**Danio rerio Collagen, type XXVIII, alpha 2a (si:dkey-211m23.2)**

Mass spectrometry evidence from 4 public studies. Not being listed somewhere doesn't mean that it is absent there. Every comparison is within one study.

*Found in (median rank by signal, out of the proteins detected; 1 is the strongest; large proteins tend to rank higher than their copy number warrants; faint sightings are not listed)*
• larva	#480 of 3700 (2 studies, 310 to 660)
• embryo	#2000 of 7700 (1 study)
• larval trunk	#2400 of 5700 (1 study)